## ZEAMMB73_Zm00001d030725, Heat shock protein 70 in Zea mays

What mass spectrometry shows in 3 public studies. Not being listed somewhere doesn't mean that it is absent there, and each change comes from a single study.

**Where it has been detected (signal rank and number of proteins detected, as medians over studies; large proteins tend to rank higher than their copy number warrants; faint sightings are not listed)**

* root (Zea mays with Herbaspirillum seropedicae): #28 of 1000 (1 study)
* embryo: #49 of 1700 (1 study)
* callus: #140 of 1400 (1 study)
* leaf: #920 of 1700 (1 study)

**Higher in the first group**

* leaves of drought-sensitive popcorn inbred line L61 (Zea mays var. everta) | water stress vs well-watered | quantified only in sensitive stressed (n=3)

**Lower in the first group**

* callus induced in culture from immature zygotic embryos of maize Tuxpeño VS-535 vs immature zygotic embryos of maize Tuxpeño VS-535 | callus induced from immature embryo (one month) vs immature embryo | 1.7x (n=3)